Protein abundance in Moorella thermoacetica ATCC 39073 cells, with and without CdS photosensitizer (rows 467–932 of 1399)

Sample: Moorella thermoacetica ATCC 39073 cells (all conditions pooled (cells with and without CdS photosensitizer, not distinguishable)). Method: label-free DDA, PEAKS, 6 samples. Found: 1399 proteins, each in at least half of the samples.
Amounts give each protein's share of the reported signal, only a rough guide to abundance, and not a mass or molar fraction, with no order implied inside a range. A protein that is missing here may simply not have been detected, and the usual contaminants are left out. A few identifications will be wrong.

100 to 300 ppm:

| gene | name |
| --- | --- |
| addA | ATP-dependent helicase/nuclease subunit A |
| aroA | 3-phosphoshikimate 1-carboxyvinyltransferase |
| aroB | 3-dehydroquinate synthase |
| aroK | Shikimate kinase |
| atpH | ATP synthase subunit delta |
| bipA | Large ribosomal subunit assembly factor BipA |
| carA | Carbamoyl phosphate synthase small chain |
| cbiA | Cobyrinate a,c-diamide synthase |
| clpX | ATP-dependent Clp protease ATP-binding subunit ClpX |
| cmk | Cytidylate kinase |
| coaBC | Coenzyme A biosynthesis bifunctional protein CoaBC |
| coaD | Phosphopantetheine adenylyltransferase |
| coaX | Type III pantothenate kinase |
| comB | Probable 2-phosphosulfolactate phosphatase |
| der | GTPase Der |
| dxr | 1-deoxy-D-xylulose 5-phosphate reductoisomerase |
| fabH | Beta-ketoacyl-[acyl-carrier-protein] synthase III |
| fmt | Methionyl-tRNA formyltransferase |
| folE | GTP cyclohydrolase 1 |
| gatC | Aspartyl/glutamyl-tRNA(Asn/Gln) amidotransferase subunit C |
| gcvPA | Probable glycine dehydrogenase (decarboxylating) subunit 1 |
| gcvPB | Probable glycine dehydrogenase (decarboxylating) subunit 2 |
| glmS | Glutamine--fructose-6-phosphate aminotransferase [isomerizing] |
| gpsA | Glycerol-3-phosphate dehydrogenase [NAD(P)+] |
| grpE | Protein GrpE |
| hemC | Porphobilinogen deaminase |
| hisD | Histidinol dehydrogenase |
| hisZ | ATP phosphoribosyltransferase regulatory subunit |
| hslV | ATP-dependent protease subunit HslV |
| larC | Pyridinium-3,5-bisthiocarboxylic acid mononucleotide nickel insertion protein |
| lgt | Phosphatidylglycerol--prolipoprotein diacylglyceryl transferase |
| ligA | DNA ligase |
| lipM | Octanoyltransferase LipM |
| map | Methionine aminopeptidase |
| mnmA | tRNA-specific 2-thiouridylase MnmA |
| Moth_0011 | Transcriptional regulator, DeoR family |
| Moth_0015 | Phosphocarrier protein HPr |
| Moth_0027 | DNA-directed DNA polymerase |
| Moth_0051 | G5 domain-containing protein |
| Moth_0067 | Extracellular solute-binding protein, family 1 |
| Moth_0070 | Stage 0 sporulation protein A homolog |
| Moth_0129 | Single-stranded DNA-binding protein |
| Moth_0135 | Appr-1-p processing |
| Moth_0150 | Shikimate/quinate 5-dehydrogenase |
| Moth_0174 | Transposase (putative) YhgA-like domain-containing protein |
| Moth_0190 | PurM-like N-terminal domain-containing protein |
| Moth_0199 | Aminotransferase, class V |
| Moth_0206 | Putative regulatory protein FmdB zinc ribbon domain-containing protein |
| Moth_0211 | DUF1177 domain-containing protein |
| Moth_0238 | Transposase (putative) YhgA-like domain-containing protein |
| Moth_0257 | HAD-superfamily hydrolase subfamily IIB |
| Moth_0319 | DUF3368 domain-containing protein |
| Moth_0320 | SLH domain-containing protein |
| Moth_0387 | 5-methyltetrahydrofolate--homocysteine S-methyltransferase |
| Moth_0398 | 4Fe-4S ferredoxin-type domain-containing protein |
| Moth_0409 | Transposase (putative) YhgA-like domain-containing protein |
| Moth_0422 | TRAP dicarboxylate transporter, DctP subunit |
| Moth_0426 | Short-chain dehydrogenase/reductase SDR |
| Moth_0462 | Amidohydrolase |
| Moth_0464 | Glycerol 2-dehydrogenase (NAD+) |
| Moth_0490 | Chromosome segregation ATPases-like protein |
| Moth_0505 | Uncharacterized protein |
| Moth_0506 | Nitrite and sulphite reductase 4Fe-4S region |
| Moth_0566 | bis(5'-nucleosyl)-tetraphosphatase (symmetrical) |
| Moth_0569 | Transporter, UIT6 family |
| Moth_0579 | NCAIR mutase (PurE)-related protein |
| Moth_0629 | Transcriptional regulator, LacI family |
| Moth_0664 | Glycosyltransferase subfamily 4-like N-terminal domain-containing protein |
| Moth_0670 | Uncharacterized protein |
| Moth_0695 | Uncharacterized protein |
| Moth_0704 | Class II aldolase/adducin-like protein |
| Moth_0710 | Peptidase M20 |
| Moth_0780 | Flagellar |
| Moth_0808 | Geranylgeranyl reductase |
| Moth_0817 | Histidinol-phosphatase |
| Moth_0831 | Radical SAM |
| Moth_0858 | Pyridoxal phosphate homeostasis protein |
| Moth_0890 | YicC family protein |
| Moth_0907 | FHA domain containing protein |
| Moth_0909 | Protein serine/threonine phosphatase |
| Moth_0927 | Thioredoxin |
| Moth_0933 | Phenylacetate-coenzyme A ligase |
| Moth_0947 | Malonyl CoA-acyl carrier protein transacylase |
| Moth_0964 | Aldo/keto reductase |
| Moth_0982 | NADH dehydrogenase subunit I |
| Moth_0985 | NADH dehydrogenase subunit L |
| Moth_0986 | NADH dehydrogenase subunit M |
| Moth_1091 | Cobalt-factor II C20-methyltransferase |
| Moth_1094 | Precorrin-3 methyltransferase |
| Moth_1119 | Aluminum resistance |
| Moth_1122 | Citrate synthase |
| Moth_1156 | Propionyl-CoA carboxylase carboxyltransferase subunit |
| Moth_1159 | DUF3786 domain-containing protein |
| Moth_1160 | Metallophosphoesterase |
| Moth_1166 | Putative restriction endonuclease domain-containing protein |
| Moth_1168 | Nitrite and sulphite reductase 4Fe-4S region |
| Moth_1169 | Oxidoreductase FAD/NAD(P)-binding protein |
| Moth_1170 | 4Fe-4S ferredoxin, iron-sulfur binding protein |
| Moth_1180 | Glycerol operon regulatory protein |
| Moth_1182 | Ferrous iron transport protein B |
| Moth_1204 | Cobyrinic acid a,c-diamide synthase |
| Moth_1208 | 5-methyltetrahydrofolate--homocysteine S-methyltransferase |
| Moth_1212 | Nitroreductase |
| Moth_1214 | GatB/Yqey |
| Moth_1219 | ABC transporter ATP-binding protein |
| Moth_1238 | Cell division protein FtsA |
| Moth_1247 | Mycofactocin maturase MftC |
| Moth_1248 | uroporphyrinogen-III C-methyltransferase |
| Moth_1253 | O-antigen polymerase |
| Moth_1277 | Iron-only hydrogenase maturation protein HydF |
| Moth_1290 | FAD-dependent pyridine nucleotide-disulfide oxidoreductase |
| Moth_1292 | glutamate synthase (NADPH) |
| Moth_1365 | Glycosyl transferase, group 1 |
| Moth_1366 | Amylo-alpha-1,6-glucosidase |
| Moth_1369 | UTP--glucose-1-phosphate uridylyltransferase |
| Moth_1379 | Cytoplasmic chaperone TorD |
| Moth_1426 | Pyridoxamine 5'-phosphate oxidase-related, FMN-binding protein |
| Moth_1431 | FAD-dependent pyridine nucleotide-disulfide oxidoreductase |
| Moth_1487 | Methyl-accepting chemotaxis sensory transducer |
| Moth_1504 | NUDIX hydrolase |
| Moth_1507 | DNA repair protein RecN |
| Moth_1522 | Alkaline shock response membrane anchor protein AmaP |
| Moth_1553 | Twitching motility protein |
| Moth_1591 | Oxalate oxidoreductase subunit beta |
| Moth_1592 | Oxalate oxidoreductase subunit alpha |
| Moth_1602 | Putative sulfite reductase-associated electron transfer protein DsrM |
| Moth_1612 | Uncharacterized protein |
| Moth_1629 | Dissimilatory sulfite reductase beta subunit |
| Moth_1630 | Dissimilatory sulfite reductase alpha subunit |
| Moth_1642 | Uncharacterized protein |
| Moth_1651 | Nitrogen-fixing NifU-like protein |
| Moth_1674 | Copper-sensing transcriptional repressor CsoR |
| Moth_1693 | Protein translocase subunit yajC |
| Moth_1713 | Sigma54 specific transcriptional regulator, Fis family |
| Moth_1719 | NADH dehydrogenase subunit E |
| Moth_1729 | CRISPR-associated helicase, Cas3 family |
| Moth_1746 | Uncharacterized protein |
| Moth_1748 | DNA polymerase beta |
| Moth_1752 | RepA / Rep+ protein KID |
| Moth_1770 | NADPH-dependent FMN reductase |
| Moth_1792 | DUF2922 domain-containing protein |
| Moth_1794 | Trk system potassium uptake protein TrkA |
| Moth_1802 | Uncharacterized protein |
| Moth_1813 | Peptidase M24 |
| Moth_1815 | Agmatinase |
| Moth_1819 | Molybdopterin guanine dinucleotide biosynthesis accessory protein MobB |
| Moth_1848 | Transcriptional regulator, TetR family |
| Moth_1857 | Copper amine oxidase-like protein |
| Moth_1858 | Polysaccharide deacetylase |
| Moth_1895 | Alkylhydroperoxidase AhpD core |
| Moth_1918 | DNA 3'-5' helicase |
| Moth_1922 | Pyruvate ferredoxin oxidoreductase, alpha subunit |
| Moth_1952 | Nucleoside ABC transporter ATP-binding protein |
| Moth_1954 | D-isomer specific 2-hydroxyacid dehydrogenase, NAD-binding protein |
| Moth_1957 | Amidohydrolase |
| Moth_1960 | Xanthine dehydrogenase, molybdenum binding subunit apoprotein |
| Moth_1989 | Cysteine synthase / cystathionine gamma-synthase |
| Moth_1990 | cysteine-S-conjugate beta-lyase |
| Moth_1997 | Dihydropyrimidinase |
| Moth_2004 | Transcriptional regulator, MerR family |
| Moth_2073 | Copper amine oxidase-like protein |
| Moth_2120 | Cyanuric acid amidohydrolase |
| Moth_2136 | Molybdopterin molybdenumtransferase |
| Moth_2137 | Molybdopterin molybdenumtransferase |
| Moth_2138 | Uncharacterized protein |
| Moth_2139 | Beta-mannanase-like protein |
| Moth_2167 | Alanine racemase |
| Moth_2204 | Acyl-ACP thioesterase |
| Moth_2244 | Uncharacterized protein |
| Moth_2251 | Citramalate synthase |
| Moth_2281 | Adenine-specific DNA methylase containing a Zn-ribbon-like protein |
| Moth_2294 | Radical SAM |
| Moth_2297 | Daunorubicin resistance ABC transporter ATP-binding subunit |
| Moth_2305 | 4Fe-4S ferredoxin-type domain-containing protein |
| Moth_2317 | AAA+ ATPase domain-containing protein |
| Moth_2328 | Secretion protein HlyD |
| Moth_2342 | Outer membrane protein-like protein |
| Moth_2355 | Secretion protein HlyD |
| Moth_2370 | Secretion protein HlyD |
| Moth_2408 | Methicillin resistance protein |
| Moth_2499 | Amino acid/amide ABC transporter ATP-binding protein 1, HAAT family |
| Moth_2521 | Protein translocase subunit yidC |
| mqnC | Cyclic dehypoxanthine futalosine synthase |
| mutS | DNA mismatch repair protein MutS |
| nadE | Glutamine-dependent NAD(+) synthetase |
| nuoB | NADH-quinone oxidoreductase subunit B |
| nuoC | NADH-quinone oxidoreductase subunit C |
| nusG | Transcription termination/antitermination protein NusG |
| obg | GTPase Obg |
| pheA | Prephenate dehydratase |
| pheS | Phenylalanine--tRNA ligase alpha subunit |
| prfA | Peptide chain release factor 1 |
| purQ | Phosphoribosylformylglycinamidine synthase subunit PurQ |
| purS | Phosphoribosylformylglycinamidine synthase subunit PurS |
| pyrD | Dihydroorotate dehydrogenase |
| pyrF | Orotidine 5'-phosphate decarboxylase |
| rho | Transcription termination factor Rho |
| rplQ | Large ribosomal subunit protein bL17 |
| rqcH | Rqc2 homolog RqcH |
| rsfS | Ribosomal silencing factor RsfS |
| selD | Selenide, water dikinase |
| thiM | Hydroxyethylthiazole kinase |
| thrB | Homoserine kinase |
| tmk | Thymidylate kinase |
| trmFO | Methylenetetrahydrofolate--tRNA-(uracil-5-)-methyltransferase TrmFO |
| trpA | Tryptophan synthase alpha chain |
| trpF | N-(5'-phosphoribosyl)anthranilate isomerase |
| uvrB | UvrABC system protein B |
| xpt | Xanthine phosphoribosyltransferase |
| xseA | Exodeoxyribonuclease 7 large subunit |

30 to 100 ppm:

| gene | name |
| --- | --- |
| acpP | Acyl carrier protein |
| addB | ATP-dependent helicase/deoxyribonuclease subunit B |
| atpC | ATP synthase epsilon chain |
| birA | Bifunctional ligase/repressor BirA |
| coaE | Dephospho-CoA kinase |
| dnaA | Chromosomal replication initiator protein DnaA |
| fabZ | 3-hydroxyacyl-[acyl-carrier-protein] dehydratase FabZ |
| gcvT | Aminomethyltransferase |
| htpX | Protease HtpX homolog |
| infA | Translation initiation factor IF-1 |
| ispE | 4-diphosphocytidyl-2-C-methyl-D-erythritol kinase |
| ispG | 4-hydroxy-3-methylbut-2-en-1-yl diphosphate synthase (flavodoxin) |
| lepA | Elongation factor 4 |
| lon | Lon protease |
| metXA | Homoserine O-acetyltransferase |
| mfd | Transcription-repair-coupling factor |
| mgsA | Methylglyoxal synthase |
| miaB | tRNA-2-methylthio-N(6)-dimethylallyladenosine synthase |
| mnmG | tRNA uridine 5-carboxymethylaminomethyl modification enzyme MnmG |
| Moth_0006 | YaaB |
| Moth_0012 | Tagatose-6-phosphate kinase |
| Moth_0028 | Nucleoid-associated protein Moth_0028 |
| Moth_0044 | Signal peptidase II |
| Moth_0049 | TatD-related deoxyribonuclease |
| Moth_0074 | MobA-like NTP transferase domain-containing protein |
| Moth_0094 | Probable UbiX-like flavin prenyltransferase |
| Moth_0113 | Phosphate transport system permease protein PstA |
| Moth_0139 | 2-amino-4-hydroxy-6-hydroxymethyldihydropteridine diphosphokinase |
| Moth_0156 | Amino acid/polyamine/organocation transporter, APC superfamily |
| Moth_0160 | UvrB/UvrC protein |
| Moth_0191 | Alpha-ribazole transporter |
| Moth_0193 | Nitrogen regulatory protein P-II |
| Moth_0208 | Asp/Glu racemase |
| Moth_0212 | AroM |
| Moth_0215 | Polysaccharide pyruvyl transferase |
| Moth_0246 | Peptidase M23B |
| Moth_0258 | Nucleotide-binding protein Moth_0258 |
| Moth_0268 | DUF72 domain-containing protein |
| Moth_0271 | Protein-export membrane protein SecG |
| Moth_0278 | Transcriptional regulator, XRE family |
| Moth_0318 | Uncharacterized protein |
| Moth_0321 | Uncharacterized protein |
| Moth_0380 | CoA-binding protein |
| Moth_0402 | Phenylacetic acid degradation protein PaaD |
| Moth_0406 | ABC transporter related protein |
| Moth_0427 | Glucuronate isomerase |
| Moth_0453 | Glucosyl-3-phosphoglycerate synthase |
| Moth_0478 | Transcriptional regulator, DeoR family |
| Moth_0496 | CRISPR-associated protein, Csd1 family |
| Moth_0497 | pre-crRNA processing endonuclease |
| Moth_0522 | Uncharacterized protein |
| Moth_0526 | Uncharacterized protein |
| Moth_0533 | tetrahydrofolate synthase |
| Moth_0538 | Cell shape-determining protein MreC |
| Moth_0554 | Radical SAM |
| Moth_0560 | Signal transduction histidine kinase regulating citrate/malate metabolism |
| Moth_0602 | DUF4342 domain-containing protein |
| Moth_0605 | Putative signal-transduction protein with CBS domains |
| Moth_0618 | Transcriptional regulator |
| Moth_0622 | Deoxyguanosinetriphosphate triphosphohydrolase-like protein |
| Moth_0626 | GTP cyclohydrolase 1 type 2 homolog |
| Moth_0631 | Dihydrodipicolinate synthetase |
| Moth_0643 | DUF4020 domain-containing protein |
| Moth_0651 | Glycoside hydrolase 15-related protein |
| Moth_0681 | Transposase |
| Moth_0692 | Stage 0 sporulation protein A homolog |
| Moth_0707 | ABC transporter related protein |
| Moth_0709 | QueT transporter |
| Moth_0719 | DedA |
| Moth_0724 | FAD-dependent pyridine nucleotide-disulfide oxidoreductase |
| Moth_0726 | Type III effector Hrp-dependent outer |
| Moth_0752 | DegT/DnrJ/EryC1/StrS aminotransferase |
| Moth_0756 | N-acetylneuraminate synthase |
| Moth_0771 | Flagellar M-ring protein |
| Moth_0781 | MotA/TolQ/ExbB proton channel |
| Moth_0791 | Flagellar biosynthesis protein FlhF |
| Moth_0793 | Glycosyltransferase-like protein |
| Moth_0801 | protein-glutamate O-methyltransferase |
| Moth_0802 | CheC, inhibitor of MCP methylation |
| Moth_0821 | UPF0342 protein Moth_0821 |
| Moth_0827 | Stage 0 sporulation protein A homolog |
| Moth_0833 | Methionine synthase |
| Moth_0856 | Purine nucleoside phosphorylase |
| Moth_0862 | DivIVA |
| Moth_0912 | non-specific serine/threonine protein kinase |
| Moth_0930 | Periplasmic solute binding protein |
| Moth_0937 | Vacuolar-type H+-ATPase subunit H |
| Moth_0941 | DUF177 domain-containing protein |
| Moth_0959 | Anti-sigma-W factor RsiW |
| Moth_0972 | Signal peptidase I |
| Moth_1052 | Phosphoesterase, RecJ-like protein |
| Moth_1054 | Riboflavin biosynthesis protein |
| Moth_1059 | Peptidase M16-like protein |
| Moth_1073 | Transcriptional regulator, XRE family |
| Moth_1089 | Precorrin-6Y C5,15-methyltransferase (Decarboxylating) |
| Moth_1105 | Alpha-ribazole phosphatase |
| Moth_1127 | Amino acid ABC transporter membrane protein, PAAT family |
| Moth_1128 | Amino acid ABC transporter ATP-binding protein, PAAT family |
| Moth_1135 | Haloacid dehalogenase-like hydrolase |
| Moth_1139 | UPF0182 protein Moth_1139 |
| Moth_1149 | CoA enzyme activase |
| Moth_1183 | FeoA |
| Moth_1186 | Asp23/Gls24 family envelope stress response protein |
| Moth_1211 | Drug resistance transporter EmrB/QacA subfamily |
| Moth_1227 | Carbonic anhydrase |
| Moth_1235 | Radical SAM |
| Moth_1243 | Molybdopterin oxidoreductase |
| Moth_1245 | Radical SAM |
| Moth_1272 | N-acetylmuramoyl-L-alanine amidase |
| Moth_1273 | aspartate ammonia-lyase |
| Moth_1289 | Glutamate synthase (NADPH) GltB3 subunit |
| Moth_1293 | Glutamate synthase (NADPH) GltB1 subunit |
| Moth_1298 | DUF1614 domain-containing protein |
| Moth_1323 | PDZ domain-containing protein |
| Moth_1333 | Prephenate dehydrogenase |
| Moth_1343 | chorismate mutase |
| Moth_1344 | Hut operon positive regulatory protein |
| Moth_1348 | Trk system potassium uptake protein TrkA |
| Moth_1351 | Cob(I)yrinic acid a,c-diamide adenosyltransferase |
| Moth_1377 | UPF0210 protein Moth_1377 |
| Moth_1378 | UPF0237 protein Moth_1378 |
| Moth_1384 | Anaerobic dimethyl sulfoxide reductase subunit C |
| Moth_1389 | Trimethylamine-N-oxide reductase (Cytochrome c) |
| Moth_1393 | HEPN domain-containing protein |
| Moth_1428 | Heavy-metal chelation domain-containing protein |
| Moth_1430 | Beta-lactamase-like protein |
| Moth_1443 | UbiE/COQ5 methyltransferase |
| Moth_1446 | 2-hydroxyglutaryl-CoA dehydratase, D-component |
| Moth_1453 | 4Fe-4S ferredoxin, iron-sulfur binding protein |
| Moth_1454 | FAD-dependent pyridine nucleotide-disulfide oxidoreductase |
| Moth_1459 | Ig-like, group 2 |
| Moth_1466 | Periplasmic binding protein |
| Moth_1494 | Secondary thiamine-phosphate synthase enzyme |
| Moth_1495 | Endoribonuclease L-PSP |
| Moth_1513 | Farnesyl diphosphate synthase |
| Moth_1520 | N(6)-L-threonylcarbamoyladenine synthase |
| Moth_1545 | Pilus-associated protein pilM |
| Moth_1586 | Cyclophilin TM1367-like domain-containing protein |
| Moth_1598 | Uncharacterized protein |
| Moth_1631 | Putative sulfite reductase subunit protein |
| Moth_1634 | NarG-like domain-containing protein |
| Moth_1643 | UPF0297 protein Moth_1643 |
| Moth_1653 | Transcriptional regulator, BadM/Rrf2 family |
| Moth_1655 | UPF0251 protein Moth_1655 |
| Moth_1656 | Replication-associated recombination protein A |
| Moth_1662 | Sulfur carrier protein ThiS |
| Moth_1668 | Uncharacterized protein |
| Moth_1670 | Type I restriction enzyme endonuclease subunit |
| Moth_1672 | site-specific DNA-methyltransferase (adenine-specific) |
| Moth_1678 | Beta-lactamase-like protein |
| Moth_1696 | Sporulation protein and related proteins-like protein |
| Moth_1716 | Lipolytic enzyme, G-D-S-L |
| Moth_1720 | O-methyltransferase, family 2 |
| Moth_1730 | CRISPR-associated protein Cas5 |
| Moth_1733 | CRISPR-associated protein, Cas6 family |
| Moth_1743 | CoA enzyme activase |
| Moth_1760 | DUF445 domain-containing protein |
| Moth_1788 | ATPase involved in DNA repair-like protein |
| Moth_1810 | Glycoside hydrolase, family 57 |
| Moth_1818 | Phosphate-specific transport system accessory protein PhoU |
| Moth_1824 | Molybdate-binding protein ModA |
| Moth_1827 | Transcriptional regulator, XRE family |
| Moth_1856 | Alpha amylase, catalytic region |
| Moth_1861 | ABC transporter related protein |
| Moth_1870 | Transcription attenuation protein MtrB |
| Moth_1906 | Polysulphide reductase, NrfD |
| Moth_1912 | 23S rRNA m(5)U-1939 methyltransferase |
| Moth_1921 | Pyruvate ferredoxin oxidoreductase, beta subunit |
| Moth_1924 | Pyruvate ferredoxin oxidoreductase, gamma subunit |
| Moth_1951 | Nucleoside ABC transporter membrane protein |
| Moth_1959 | Xanthine dehydrogenase, FAD binding subunit |
| Moth_1969 | Nitrite and sulphite reductase 4Fe-4S region |
| Moth_1972 | Carbon monoxide dehydrogenase |
| Moth_1994 | Copper-exporting P-type ATPase |
| Moth_2002 | Biotin/lipoyl attachment |
| Moth_2007 | HAD-superfamily hydrolase subfamily IA, variant 3 |
| Moth_2019 | Cupin region |
| Moth_2066 | Potassium/proton antiporter regulatory subunit, CPA2 family |
| Moth_2085 | DUF1648 domain-containing protein |
| Moth_2086 | Nitrilase/cyanide hydratase and apolipoprotein N-acyltransferase |
| Moth_2087 | Peptidase C56, PfpI |
| Moth_2099 | Guanylate kinase |
| Moth_2104 | NLP/P60 |
| Moth_2108 | aminodeoxychorismate synthase |
| Moth_2109 | Branched chain amino acid: 2-keto-4-methylthiobutyrate aminotransferase |
| Moth_2152 | Stage 0 sporulation protein A homolog |
| Moth_2180 | Hydrogenase accessory protein HypB |
| Moth_2186 | NADH dehydrogenase (Ubiquinone), 30 kDa subunit |
| Moth_2249 | DUF881 domain-containing protein |
| Moth_2250 | Division initiation protein |
| Moth_2275 | Pyrimidine-nucleoside phosphorylase |
| Moth_2280 | Uncharacterized protein |
| Moth_2282 | Hydro-lyase, Fe-S type, tartrate/fumarate subfamily, beta region |
| Moth_2283 | Fumarase alpha subunit |
| Moth_2292 | Peptidase M20 domain-containing protein 2 |
| Moth_2303 | L-lactate permease |
| Moth_2304 | Transcriptional regulator, GntR family |
| Moth_2318 | HepT-like domain-containing protein |
| Moth_2320 | Uncharacterized protein |
| Moth_2321 | Uncharacterized protein |
| Moth_2323 | Secretion protein HlyD |
| Moth_2329 | ABC transporter related protein |
| Moth_2333 | PIN domain-containing protein |
| Moth_2334 | Antitoxin |
| Moth_2335 | DUF4127 domain-containing protein |
| Moth_2351 | Transcriptional regulator, CdaR family |
| Moth_2363 | Anti-sigma-W factor RsiW |
| Moth_2365 | N-acetylglucosaminyldiphosphoundecaprenol N-acetyl-beta-D-mannosaminyltransferase |
| Moth_2366 | Cell envelope-related transcriptional attenuator |
| Moth_2367 | Copper amine oxidase-like protein |
| Moth_2369 | Acriflavin resistance protein |
| Moth_2395 | Threonylcarbamoyl-AMP synthase |
| Moth_2423 | Radical SAM |
| Moth_2466 | LSU ribosomal protein L7AE |
| Moth_2478 | Uracil-xanthine permease |
| Moth_2482 | FAD-dependent thymidylate synthase |
| Moth_2488 | PilT protein-like protein |
| Moth_2494 | histidine kinase |
| Moth_2496 | DUF1858 domain-containing protein |
| Moth_2497 | Thiamine-binding protein domain-containing protein |
| Moth_2510 | DUF4446 domain-containing protein |
| Moth_2515 | Chromosome segregation DNA-binding protein |
| mqnA | Chorismate dehydratase |
| murC | UDP-N-acetylmuramate--L-alanine ligase |
| murF | UDP-N-acetylmuramoyl-tripeptide--D-alanyl-D-alanine ligase |
| murI | Glutamate racemase |
| mutS2 | Endonuclease MutS2 |
| nadD | Probable nicotinate-nucleotide adenylyltransferase |
| ndk | Nucleoside diphosphate kinase |
| nfo | Probable endonuclease 4 |
| nuoA | NADH-quinone oxidoreductase subunit A |
| nuoN | NADH-quinone oxidoreductase subunit N |
| panD | Aspartate 1-decarboxylase |
| plsX | Phosphate acyltransferase |
| proB | Glutamate 5-kinase |
| pyrK | Dihydroorotate dehydrogenase B (NAD(+)), electron transfer subunit |
| queA | S-adenosylmethionine:tRNA ribosyltransferase-isomerase |
| radA | DNA repair protein RadA |
| rbfA | Ribosome-binding factor A |
| rlmN | Probable dual-specificity RNA methyltransferase RlmN |
| rnj | Ribonuclease J |
| rnr | Ribonuclease R |
| rny | Ribonuclease Y |
| rph | Ribonuclease PH |
| rpmC | Large ribosomal subunit protein uL29 |
| rpmI | Large ribosomal subunit protein bL35 |
| rpsP | Small ribosomal subunit protein bS16 |
| rpsQ | Small ribosomal subunit protein uS17 |
| rpsR | Small ribosomal subunit protein bS18 |
| rpsS | Small ribosomal subunit protein uS19 |
| secE | Protein translocase subunit SecE |
| spoIIAB | Anti-sigma F factor |
| tgt | Queuine tRNA-ribosyltransferase |
| uppP | Undecaprenyl-diphosphatase |
| xerD | Tyrosine recombinase XerD |
| ybeY | Endoribonuclease YbeY |